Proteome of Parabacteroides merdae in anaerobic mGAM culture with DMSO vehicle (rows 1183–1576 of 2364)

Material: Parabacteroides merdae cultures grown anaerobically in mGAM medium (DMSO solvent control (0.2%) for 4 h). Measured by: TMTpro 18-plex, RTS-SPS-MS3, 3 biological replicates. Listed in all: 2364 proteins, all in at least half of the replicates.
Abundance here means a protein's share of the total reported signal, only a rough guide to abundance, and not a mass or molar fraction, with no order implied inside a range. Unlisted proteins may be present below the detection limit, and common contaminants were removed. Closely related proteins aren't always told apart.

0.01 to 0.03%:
ahpF (Alkyl hydroperoxide reductase, F subunit); aroQ (3-dehydroquinate dehydratase); atpF (ATP synthase subunit b); atpG (ATP synthase gamma chain); atpH (ATP synthase subunit delta); carA (Carbamoyl-phosphate synthase small chain); cas1 (CRISPR-associated endonuclease Cas1); cas5d (pre-crRNA processing endonuclease); cbiD (Cobalt-precorrin-5B C(1)-methyltransferase); cdd (Cytidine deaminase); clpP (ATP-dependent Clp protease proteolytic subunit); cmk (Cytidylate kinase); cobB (NAD-dependent protein deacylase); cobJ (Precorrin-3B C(17)-methyltransferase); cobQ (Cobyric acid synthase); cysC (Adenylyl-sulfate kinase); dacA (Diadenylate cyclase); dnaB (Replicative DNA helicase); dnaG (DNA primase); dnaX (DNA polymerase III subunit gamma/tau); dtd (D-aminoacyl-tRNA deacylase); feoB (Ferrous iron transport protein B); folB (7,8-dihydroneopterin aldolase); folE (GTP cyclohydrolase 1); gldE (Gliding motility-associated protein GldE); gltA (Glutamate synthase (NADPH), homotetrameric).
guaD (Guanine deaminase); hemG (Coproporphyrinogen III oxidase); hisA (1-(5-phosphoribosyl)-5-[(5-phosphoribosylamino)methylideneamino] imidazole-4-carboxamide isomerase); hisD (Histidinol dehydrogenase); ilvB (Acetolactate synthase); ispH (4-hydroxy-3-methylbut-2-enyl diphosphate reductase); lipA (Lipoyl synthase); lpxK (Tetraacyldisaccharide 4'-kinase); maf (dTTP/UTP pyrophosphatase); menD (2-succinyl-5-enolpyruvyl-6-hydroxy-3-cyclohexene-1-carboxylate synthase); menG (Demethylmenaquinone methyltransferase); mgtE (Magnesium transporter MgtE); miaA (tRNA dimethylallyltransferase); mltG (Endolytic murein transglycosylase); mnmE (tRNA modification GTPase MnmE); mraY (Phospho-N-acetylmuramoyl-pentapeptide-transferase); mtnA (Methylthioribose-1-phosphate isomerase); murQ (N-acetylmuramic acid 6-phosphate etherase); mutL (DNA mismatch repair protein MutL); mutY (Adenine DNA glycosylase); nfo (Probable endonuclease 4); nqrB (Na(+)-translocating NADH-quinone reductase subunit B); nth (Endonuclease III); PARMER_00013 (Threonine/serine exporter-like N-terminal domain-containing protein); PARMER_00023 (ATP synthase, delta/epsilon subunit, beta-sandwich domain protein); PARMER_00059 (Uncharacterized protein).
PARMER_00073 (Kinase, PfkB family); PARMER_00074 (Putative fructan beta-fructosidase); PARMER_00120 (Methane oxygenase PmoA); PARMER_00144 (Outer membrane efflux protein); PARMER_00148 (DUF2795 domain-containing protein); PARMER_00161 (SbsA Ig-like domain-containing protein); PARMER_00170 (Glycosyl hydrolase family 95 N-terminal domain-containing protein); PARMER_00189 (Tat pathway signal sequence domain protein); PARMER_00205 (Alkaline phosphatase); PARMER_00206 (Glycosyl hydrolase family 2, sugar binding domain protein); PARMER_00226 (Peptidase, M23 family); PARMER_00232 (PglZ domain protein); PARMER_00239 (Mannitol dehydrogenase domain protein); PARMER_00263 (Peptidase M16 inactive domain protein); PARMER_00265 (Tyrosine specific protein phosphatases domain-containing protein); PARMER_00291 (Glycosyl hydrolase family 95 N-terminal domain-containing protein); PARMER_00305 (Hydrophobic domain protein); PARMER_00325 (Transporter, major facilitator family protein); PARMER_00358 (Vitellogenin II); PARMER_00373 (Uncharacterized protein); PARMER_00374 (LysR substrate binding domain protein); PARMER_00378 (AsmA-like C-terminal domain-containing protein); PARMER_00388 (Metallo-beta-lactamase domain protein); PARMER_00406 (TonB-linked outer membrane protein, SusC/RagA family); PARMER_00442 (Carbohydrate kinase, FGGY family protein); PARMER_00451 (Efflux ABC transporter, permease protein).
PARMER_00467 (Porin); PARMER_00536 (Copper resistance protein NlpE); PARMER_00541 (LytTr DNA-binding domain protein); PARMER_00557 (UDP-glucose 6-dehydrogenase); PARMER_00562 (Bacterial transferase hexapeptide repeat protein); PARMER_00566 (Glycosyltransferase, group 1 family protein); PARMER_00569 (Glycosyltransferase 2-like domain-containing protein); PARMER_00586 (Methyltransferase domain protein); PARMER_00604 (Glycosyl hydrolase-like 10 domain-containing protein); PARMER_00628 (Putative auto-transporter adhesin head GIN domain-containing protein); PARMER_00630 (Transcriptional regulator, PadR family); PARMER_00638 (SGNH hydrolase-type esterase domain-containing protein); PARMER_00639 (Transporter, major facilitator family protein); PARMER_00688 (D-isomer specific 2-hydroxyacid dehydrogenase, catalytic domain protein); PARMER_00695 (TonB-dependent receptor); PARMER_00700 (TonB-linked outer membrane protein, SusC/RagA family); PARMER_00701 (SusD family protein); PARMER_00708 (Divergent AAA domain protein); PARMER_00719 (Type I restriction modification DNA specificity domain protein); PARMER_00722 (Restriction endonuclease type IV Mrr domain-containing protein); PARMER_00731 (AAA domain-containing protein); PARMER_00737 (PP-loop family protein); PARMER_00748 (Peptidoglycan hydrolase); PARMER_00752 (Peptidase, M23 family); PARMER_00771 (Uncharacterized protein); PARMER_00772 (Acyltransferase).
PARMER_00773 (Hydrolase, carbon-nitrogen family); PARMER_00863 (Peptidase M15A C-terminal domain-containing protein); PARMER_00874 (Glycosyl-hydrolase family 116 catalytic region domain-containing protein); PARMER_00875 (Tat pathway signal sequence domain protein); PARMER_00877 (Pirin family protein); PARMER_00905 (Putative beta-lactamase-inhibitor-like PepSY-like domain-containing protein); PARMER_00920 (Sigma-54 interaction domain protein); PARMER_00922 (Metallo-beta-lactamase domain protein); PARMER_00933 (Transporter associated domain protein); PARMER_00943 (Acyltransferase); PARMER_00945 (Lipopolysaccharide-assembly); PARMER_00984 (Uncharacterized protein); PARMER_01005 (4Fe-4S binding domain protein); PARMER_01025 (FAD:protein FMN transferase); PARMER_01052 (Glycosyltransferase, group 1 family protein); PARMER_01054 (LICD family protein); PARMER_01089 (RNA polymerase sigma-70 factor); PARMER_01090 (Kinase, PfkB family); PARMER_01092 (histidine kinase); PARMER_01113 (MazG family protein); PARMER_01114 (DUF4890 domain-containing protein); PARMER_01116 (Sigma-70 region 2); PARMER_01126 (DNA alkylation repair enzyme); PARMER_01131 (HAD hydrolase, family IA, variant 1); PARMER_01146 (Outer membrane protein beta-barrel domain-containing protein); PARMER_01208 (Glycosyltransferase, group 1 family protein).
PARMER_01209 (Galactowaldenase); PARMER_01210 (NAD dependent epimerase/dehydratase family protein); PARMER_01211 (Cupin fold metalloprotein WbuC N-terminal domain-containing protein); PARMER_01213 (Glycosyltransferase, group 1 family protein); PARMER_01219 (Delta-aminolevulinic acid dehydratase); PARMER_01271 (MutS domain V protein); PARMER_01273 (Peptidase, M48 family); PARMER_01280 (Peptidyl-prolyl cis-trans isomerase); PARMER_01282 (Uncharacterized protein); PARMER_01284 (Copper resistance protein NlpE); PARMER_01288 (Proline dehydrogenase); PARMER_01303 (Glycosyltransferase, group 2 family protein); PARMER_01309 (Polymer-forming cytoskeletal protein); PARMER_01317 (N-acetylmuramoyl-L-alanine amidase); PARMER_01362 (Alpha-glucosidase); PARMER_01370 (Glyoxalase family protein); PARMER_01392 (Alpha-2-macroglobulin family protein); PARMER_01393 (DUF1573 domain-containing protein); PARMER_01411 (Acetyltransferase, GNAT family); PARMER_01429 (LPS-assembly protein LptD central domain-containing protein); PARMER_01431 (DUF1343 domain-containing protein); PARMER_01439 (Peptidase, M23 family); PARMER_01454 (Polyketide cyclase/dehydrase); PARMER_01469 (DUF4251 domain-containing protein); PARMER_01474 (Type I phosphodiesterase / nucleotide pyrophosphatase); PARMER_01482 (TonB-linked outer membrane protein, SusC/RagA family).
PARMER_01483 (Tetratricopeptide repeat protein); PARMER_01494 (TonB-linked outer membrane protein, SusC/RagA family); PARMER_01543 (Lipoprotein); PARMER_01553 (Renal dipeptidase family protein); PARMER_01561 (Glycosyl hydrolase family 2, sugar binding domain protein); PARMER_01572 (Sigma factor regulatory protein, FecR/PupR family); PARMER_01587 (TonB-dependent receptor plug domain protein); PARMER_01603 (Major fimbrial subunit protein N-terminal domain-containing protein); PARMER_01615 (Outer membrane protein beta-barrel domain-containing protein); PARMER_01630 (Antioxidant, AhpC/TSA family); PARMER_01635 (Putative N-acetylneuraminate lyase); PARMER_01636 (TonB-linked outer membrane protein, SusC/RagA family); PARMER_01637 (SusD family protein); PARMER_01643 (NAD(+) diphosphatase); PARMER_01705 (histidine kinase); PARMER_01713 (Inositol-1-monophosphatase); PARMER_01720 (TonB-dependent receptor); PARMER_01730 (N-acetyltransferase domain-containing protein); PARMER_01747 (Aminopeptidase N); PARMER_01757 (Cys-tRNA(Pro)/Cys-tRNA(Cys) deacylase); PARMER_01770 (Transglycosylase SLT domain protein); PARMER_01774 (4Fe-4S binding domain protein); PARMER_01784 (Oxidoreductase); PARMER_01801 (DUF5103 domain-containing protein); PARMER_01811 (ACT domain protein); PARMER_01820 (Oxidoreductase, NAD-binding domain protein).
PARMER_01825 (Carbohydrate binding domain protein); PARMER_01827 (histidine kinase); PARMER_01846 (Transporter, major facilitator family protein); PARMER_01884 (Uncharacterized protein); PARMER_01895 (von Willebrand factor type A domain protein); PARMER_01910 (Putative rhamnulose-1-phosphate aldolase); PARMER_01915 (Transcriptional regulator, AraC family); PARMER_01938 (Polysaccharide biosynthesis/export protein); PARMER_01954 (Glycosyltransferase, group 1 family protein); PARMER_01966 (Glycosyltransferase, group 2 family protein); PARMER_01970 (DUF4407 domain-containing protein); PARMER_01973 (Polysaccharide biosynthesis protein); PARMER_01981 (Putative cytochrome c-type biogenesis protein CcsB); PARMER_01985 (Cytochrome c domain-containing protein); PARMER_02009 (Uncharacterized protein); PARMER_02012 (Uncharacterized protein); PARMER_02044 (Toxin-antitoxin system, antitoxin component, HicB family); PARMER_02058 (Uncharacterized protein); PARMER_02095 (HTH cro/C1-type domain-containing protein); PARMER_02098 (HTH cro/C1-type domain-containing protein); PARMER_02103 (HTH cro/C1-type domain-containing protein); PARMER_02115 (YhcG PDDEXK nuclease domain-containing protein); PARMER_02137 (Acetyltransferase, GNAT family); PARMER_02138 (DNA 3'-5' helicase); PARMER_02146 (Fibrobacter succinogene major paralogous domain protein); PARMER_02179 (prephenate dehydratase).
PARMER_02186 (DNA topoisomerase); PARMER_02188 (Putative isopentenyl-diphosphate delta-isomerase); PARMER_02192 (Tat pathway signal sequence domain protein); PARMER_02199 (Outer membrane efflux protein); PARMER_02200 (RND transporter, HAE1/HME family, permease protein); PARMER_02201 (Efflux transporter, RND family, MFP subunit); PARMER_02205 (Putative o-succinylbenzoate synthase); PARMER_02215 (Uncharacterized protein); PARMER_02250 (Putative YigZ family protein); PARMER_02251 (Uncharacterized protein); PARMER_02264 (Efflux ABC transporter, permease protein); PARMER_02269 (Response regulator receiver domain protein); PARMER_02270 (Histidinol-phosphatase); PARMER_02284 (Tat pathway signal sequence domain protein); PARMER_02287 (2-dehydropantoate 2-reductase); PARMER_02288 (pyridoxal kinase); PARMER_02297 (Glycosyl hydrolase, family 43); PARMER_02301 (ABC transporter, ATP-binding protein); PARMER_02305 (Metallo-beta-lactamase domain protein); PARMER_02320 (Carbohydrate binding domain protein); PARMER_02329 (Uncharacterized protein); PARMER_02344 (histidine kinase); PARMER_02347 (Outer membrane efflux protein); PARMER_02361 (Thioesterase family protein); PARMER_02368 (Tat pathway signal sequence domain protein); PARMER_02374 (Alpha-galactosidase NEW3 domain-containing protein).
PARMER_02375 (ABC transporter, ATP-binding protein); PARMER_02395 (DUF2148 domain-containing protein); PARMER_02404 (TonB-linked outer membrane protein, SusC/RagA family); PARMER_02428 (Winged helix DNA-binding domain-containing protein); PARMER_02432 (Phosphatidylglycerol lysyltransferase C-terminal domain-containing protein); PARMER_02433 (HTH araC/xylS-type domain-containing protein); PARMER_02469 (Putative gliding motility-associated lipoprotein GldB); PARMER_02471 (DNA polymerase III, delta' subunit); PARMER_02480 (AAA domain-containing protein); PARMER_02486 (Phosphate-selective porin O and P); PARMER_02509 (AMP-dependent synthetase/ligase domain-containing protein); PARMER_02510 (AMP-dependent ligase C-terminal domain-containing protein); PARMER_02515 (Outer membrane protein beta-barrel domain-containing protein); PARMER_02529 (Efflux transporter, RND family, MFP subunit); PARMER_02531 (Peptidyl-prolyl cis-trans isomerase); PARMER_02560 (DUF4965 domain-containing protein); PARMER_02562 (histidine kinase); PARMER_02565 (Sigma-54 interaction domain protein); PARMER_02586 (ABC transporter, ATP-binding protein); PARMER_02668 (Efflux transporter, RND family, MFP subunit); PARMER_02719 (TonB-linked outer membrane protein, SusC/RagA family); PARMER_02720 (SusD family protein); PARMER_02724 (Uncharacterized protein); PARMER_02752 (DUF5036 domain-containing protein); PARMER_02774 (ABC transporter, substrate-binding protein); PARMER_02778 (Putative auto-transporter adhesin head GIN domain-containing protein).
PARMER_02817 (DUF4925 domain-containing protein); PARMER_02839 (Nucleotide sugar dehydrogenase); PARMER_02866 (DegT/DnrJ/EryC1/StrS aminotransferase family protein); PARMER_02904 (TonB-linked outer membrane protein, SusC/RagA family); PARMER_02911 (Porin subfamily); PARMER_02928 (Transporter, MotA/TolQ/ExbB proton channel family protein); PARMER_02938 (FHA domain protein); PARMER_02941 (RND efflux pump membrane fusion protein barrel-sandwich domain-containing protein); PARMER_02947 (Adenylate cyclase); PARMER_02952 (OmpA family protein); PARMER_02967 (ABC-2 type transporter); PARMER_02981 (VirE N-terminal domain protein); PARMER_02993 (Cupin fold metalloprotein WbuC N-terminal domain-containing protein); PARMER_02994 (histidine kinase); PARMER_03007 (Exonuclease SbcCD, C subunit); PARMER_03027 (Probable transcriptional regulatory protein PARMER_03027); PARMER_03029 (Outer membrane protein beta-barrel domain-containing protein); PARMER_03039 (TrkA C-terminal domain protein); PARMER_03097 (Trk system potassium uptake protein TrkA); PARMER_03121 (UPF0145 protein PARMER_03121); PARMER_03134 (SusD family protein); PARMER_03156 (Nucleotide modification associated domain-containing protein); PARMER_03157 (DoxX family protein); PARMER_03165 (Sodium ion-translocating decarboxylase, beta subunit); PARMER_03200 (Efflux transporter, RND family, MFP subunit); PARMER_03214 (Heparinase II/III-like protein).
PARMER_03219 (Uncharacterized protein); PARMER_03224 (Outer membrane protein beta-barrel domain-containing protein); PARMER_03235 (HAD hydrolase, TIGR02254 family); PARMER_03239 (DUF4924 domain-containing protein); PARMER_03274 (Hemerythrin HHE cation binding domain protein); PARMER_03292 (Phosphate-selective porin O and P); PARMER_03296 (DUF6249 domain-containing protein); PARMER_03302 (Response regulator receiver domain protein); PARMER_03309 (Peptidase, M23 family); PARMER_03340 (NigD-like C-terminal beta sandwich domain-containing protein); PARMER_03345 (Acyltransferase); PARMER_03346 (Hemolysin); PARMER_03358 (Cell division protein FtsQ); PARMER_03362 (Cell cycle protein, FtsW/RodA/SpoVE family); PARMER_03378 (DUF4954 domain-containing protein); PARMER_03385 (TonB-linked outer membrane protein, SusC/RagA family); PARMER_03462 (Nucleotide sugar dehydrogenase); PARMER_03490 (ABC transporter, ATP-binding protein); PARMER_03492 (Stage II sporulation protein E); PARMER_03494 (histidine kinase); PARMER_03498 (Putative carbohydrate metabolism domain-containing protein); PARMER_03509 (Ser/Thr phosphatase family protein); PARMER_03518 (Nucleotidyl transferase); PARMER_03519 (Phosphotransferase enzyme family); PARMER_03527 (TonB-dependent receptor); PARMER_03572 (Cold-shock DNA-binding domain protein).
PARMER_03597 (Outer membrane protein beta-barrel domain-containing protein); PARMER_03604 (Protein NO VEIN C-terminal domain-containing protein); PARMER_03642 (Putative glutamate/gamma-aminobutyrate antiporter); PARMER_03652 (DUF4252 domain-containing protein); PARMER_03656 (alpha-L-rhamnosidase); PARMER_03667 (histidine kinase); PARMER_03694 (Uncharacterized protein); PARMER_03725 (PpiC domain-containing protein); PARMER_03771 (Rpn family recombination-promoting nuclease/putative transposase); PARMER_03776 (DUF4251 domain-containing protein); PARMER_03787 (DUF306 domain-containing protein); PARMER_03788 (NOL1/NOP2/sun family protein); PARMER_03793 (DUF4783 domain-containing protein); PARMER_03812 (Tetratricopeptide repeat protein); PARMER_03816 (Lipoprotein); PARMER_03837 (N-acetyltransferase domain-containing protein); PARMER_03869 (histidine kinase); PARMER_03911 (Uncharacterized protein); PARMER_03918 (DUF3256 domain-containing protein); PARMER_03924 (DUF4923 domain-containing protein); PARMER_03942 (Polysaccharide biosynthesis/export protein); PARMER_03952 (Transcriptional regulator, MarR family); PARMER_03967 (Uncharacterized protein); PARMER_03979 (Pseudouridine synthase, RluA family); PARMER_03982 (Transcriptional regulator, TetR family); PARMER_03996 (Beta-eliminating lyase).
PARMER_03997 (Sigma-70 region 2); PARMER_04000 (TrkA C-terminal domain protein); PARMER_04012 (Efflux transporter, RND family, MFP subunit); PARMER_04018 (Oxidoreductase, short chain dehydrogenase/reductase family protein); PARMER_04043 (Probable 2-phosphosulfolactate phosphatase); PARMER_04044 (DUF4251 domain-containing protein); PARMER_04050 (Glycosyl hydrolase family 32 N-terminal domain-containing protein); PARMER_04057 (DUF3332 domain-containing protein); PARMER_04061 (Uncharacterized protein); PARMER_04082 (HAD hydrolase, family IA, variant 3); PARMER_04094 (ATPase domain-containing protein); PARMER_04100 (ABC transporter, ATP-binding protein); PARMER_04112 (Putative 8-amino-7-oxononanoate synthase); PARMER_04127 (SusD family protein); PARMER_04135 (RNA polymerase sigma-70 factor); PARMER_04140 (SusD family protein); PARMER_04187 (RmuC domain protein); PARMER_04193 (RNA methyltransferase, TrmH family); PARMER_04206 (6-phosphogluconolactonase); PARMER_04207 (Acetyl xylan esterase (AXE1)); PARMER_04230 (Glycosyl hydrolase, family 43); PARMER_04352 (SGNH hydrolase-type esterase domain-containing protein); PARMER_04372 (Transcriptional regulator, AraC family); PARMER_04379 (Transcriptional regulator, AraC family); PARMER_04402 (FHA domain protein); PARMER_04409 (serine O-acetyltransferase).
pgl (6-phosphogluconolactonase); phnX (Phosphonoacetaldehyde hydrolase); prmA (Ribosomal protein L11 methyltransferase); proA (Gamma-glutamyl phosphate reductase); proB (Glutamate 5-kinase); purN (Phosphoribosylglycinamide formyltransferase); queC (7-cyano-7-deazaguanine synthase); queF (NADPH-dependent 7-cyano-7-deazaguanine reductase); radA (DNA repair protein RadA); recG (ATP-dependent DNA helicase RecG); recR (Recombination protein RecR); rex (Redox-sensing transcriptional repressor Rex); ribF (Riboflavin biosynthesis protein); rlmH (Ribosomal RNA large subunit methyltransferase H); rnz (Ribonuclease Z); rocF (Arginase); rpmH (50S ribosomal protein L34); rpsO (30S ribosomal protein S15); rseP (Zinc metalloprotease); rsgA (Small ribosomal subunit biogenesis GTPase RsgA); ruvB (Holliday junction branch migration complex subunit RuvB); secE (Protein translocase subunit SecE); sufE (Fe-S metabolism associated domain protein); surE (5'-nucleotidase SurE); tatA (Sec-independent protein translocase protein TatA); thi4 (Thiamine thiazole synthase).
truB (tRNA pseudouridine synthase B); waaA (3-deoxy-D-manno-octulosonic acid transferase); xth (Exodeoxyribonuclease III); yajC (Preprotein translocase, YajC subunit).